Fatty acid hydroxylase domain-containing protein (PA14_37130), Pseudomonas aeruginosa

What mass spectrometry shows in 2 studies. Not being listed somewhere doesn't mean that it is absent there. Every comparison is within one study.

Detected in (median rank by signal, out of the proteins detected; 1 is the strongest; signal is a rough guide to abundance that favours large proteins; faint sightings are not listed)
- cultured cells  #2200 of 3600 (2 studies, 1400 to 3000)

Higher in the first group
- transition to carbon starvation (immediately after switch) vs 48 h nitrogen starvation — Pseudomonas aeruginosa UCBPP-PA14 cells in MOPS minimal medium — 1.9× (n=4)

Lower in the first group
- nutrient-replete growth vs 48 h nitrogen starvation — Pseudomonas aeruginosa UCBPP-PA14 cells in MOPS minimal medium — 3.5× (n=4)